**Mus musculus Glutathione S-transferase P 2 (Gstp2)**

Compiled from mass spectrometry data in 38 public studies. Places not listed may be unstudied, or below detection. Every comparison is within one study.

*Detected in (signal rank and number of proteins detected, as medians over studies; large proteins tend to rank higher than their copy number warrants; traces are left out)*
• granulosa cells: rank 140 of 3200 (1 study)
• pancreas: rank 180 of 1400 (2 studies, 36 to 320)
• colon (Mus musculus with Citrobacter rodentium): rank 600 of 4700 (1 study)
• Th17 cells: rank 590 of 3100 (1 study)
• Renca cells: rank 480 of 920 (1 study)
• full-grown oocytes: rank 1100 of 4200 (1 study)
• small cell lung cancer cells: rank 1400 of 5700 (1 study)
• cytotoxic T cells: rank 1600 of 6800 (2 studies, 1500 to 1700)
• cardiomyocytes: rank 600 of 910 (1 study)
• mini-oocytes: rank 1800 of 6000 (1 study)
• cortical GFP-negative cells: rank 1600 of 3200 (1 study)
• blastocyst: rank 2300 of 4400 (3 studies, 900 to 4000)
• embryonic stem cells: rank 2900 of 6400 (7 studies, 880 to 4400)
• intestinal organoids: rank 2800 of 4400 (2 studies, 1800 to 3800)
• intestine: rank 4000 of 8000 (1 study)
• intestinal epithelial cells: rank 4700 of 7300 (1 study)

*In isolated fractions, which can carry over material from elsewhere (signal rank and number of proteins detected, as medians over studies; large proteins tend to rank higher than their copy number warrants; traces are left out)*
• gastrocnemius muscle, soluble fraction: rank 190 of 4300 (1 study)
• B16-F10 cells, extracellular vesicles: rank 170 of 1300 (1 study)
• cultured cancer cell lines, extracellular vesicles: rank 290 of 1400 (1 study)
• embryonic stem cells, nucleus: rank 1100 of 4200 (1 study)

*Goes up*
• blastocyst vs full-grown oocyte — blastocysts from C57BL/6J female x PWK/PhJ male mice, cultured in vitro from 8-cell embryos vs full-grown oocytes of C57BL/6J female mice — quantified only in Blastocyst (n=2)
• FOXO inhibitor vs none, both under mTOR inhibitor for 5 days — single pre-implantation mouse embryos — 1.9× (n=4)
• 48 h vs 0 h — mouse embryonic stem cell-derived gastruloids — 4.2× (n=3)
• 72 h vs 0 h — mouse embryonic stem cell-derived gastruloids — 2× (n=3)
• medium from Atg7 knockout adipocytes vs medium from wild type adipocytes, both on high-fat diet — medium conditioned for 24 h by gonadal white adipose tissue adipocytes from high-fat-diet-fed mice — 2.7× (n=4)
• hymeglusin vs untreated control — mouse small intestinal organoids grown in culture — 2.9× (n=3)
• hepatocyte-specific HyD-LIR-Venus expression (Alb-Cre) vs HyD-LIR flox/flox control without Cre — livers of 5-week-old HyD-LIR flox/flox mice — 12×
• hepatocyte-specific Atg7 knockout vs control — cytoplasmic fraction of livers from 3-month-old C57BL/6 mice — 51×

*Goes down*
• 12 weeks high-fat diet vs chow diet, in wild type — brown adipose tissue of mice — 1.4× (n=4)
• Usp30 knockout vs wild type, IL-2 maintained — in vitro activated cytotoxic T lymphocytes from mouse, maintained in IL-2 — 1.6× (n=4)
• 48 h of epiblast-like cell induction vs untreated — mouse embryonic stem cells (E14TG2a) differentiated towards epiblast-like cells — 2.2× (n=4)
• 72 h of epiblast-like cell induction vs untreated — mouse embryonic stem cells (E14TG2a) differentiated towards epiblast-like cells — quantified only in 0 min (n=4)
• serum/LIF steady state vs 2iL ground state — mouse E14Tg2a embryonic stem cells — 14× (n=3)
• epiblast-like stem cells (72 h) vs 2iL ground state — mouse E14Tg2a embryonic stem cells — 4.1× (n=3)
• 2iL to serum/LIF for 1 day vs 2iL — mouse E14Tg2a embryonic stem cells — 2.1× (n=3)
• 2iL to serum/LIF for 3 days vs 2iL — mouse E14Tg2a embryonic stem cells — 3.4× (n=3); this study has 3 more such comparisons
• XO vs XX wild type — female 1.8 XX mouse embryonic stem cells — 1.7× (n=6)
• 96 h vs 0 h — mouse embryonic stem cell-derived gastruloids — 1.7× (n=3)
• high-fat diet vs chow diet, both vehicle-treated — liver tissue of adult male C57BL/6N mice on a high-fat diet vs liver tissue of adult male C57BL/6N mice on a chow diet — 6.1× (n=3)
• advanced NASH (fibrotic) vs normal — liver of mice — 2.9× (n=8)
• C26 tumour-bearing cachexia vs PBS control, both vehicle-treated — liver of adult male CD2F1 mice — 3.2× (n=4)
• 4F mini-oocytes (day 21) vs in vivo fully grown oocytes — oocyte-like cells (mini-oocytes) induced in culture from mouse embryonic stem cells vs fully grown oocytes collected from ovaries of mice — 2.1× (n=3)
• 8F mini-oocytes (day 21) vs in vivo fully grown oocytes — oocyte-like cells (mini-oocytes) induced in culture from mouse embryonic stem cells vs fully grown oocytes collected from ovaries of mice — 1.6× (n=3)

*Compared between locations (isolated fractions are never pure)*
• GFP-positive interneurons vs GFP-negative cells, both from sham mice — Mus musculus — 1.8× higher (n=6)